# Faap20 – Fanconi anemia core complex-associated protein 20 in Mus musculus [Q3UN58]

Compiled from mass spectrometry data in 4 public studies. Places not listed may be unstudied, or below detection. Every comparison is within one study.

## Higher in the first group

IL-4 vs untreated [cultured primary mouse mast cells]: 2.1-fold (n=4)
IgE and IL-4 vs untreated [cultured primary mouse mast cells]: 2.5-fold (n=4)
IL-4 and IL-33 vs untreated [cultured primary mouse mast cells]: 2-fold (n=4)

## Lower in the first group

Slc6a6 (TauT) knockout vs wild type [Lin-negative leukemia stem cells sorted from spleens of leukemic mice]: 1.9-fold (n=5)
early diplotene vs late pachytene spermatocytes [sorted male germ cells from mouse testis]: 1.5-fold (n=3)

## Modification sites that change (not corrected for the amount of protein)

S119 phosphorylation (Q3UN58): Fgfr2 lacking exon 18 overexpression vs GFP [mouse NMuMG mammary epithelial cells stably expressing the indicated construct]: quantified only in GFP control (n=4)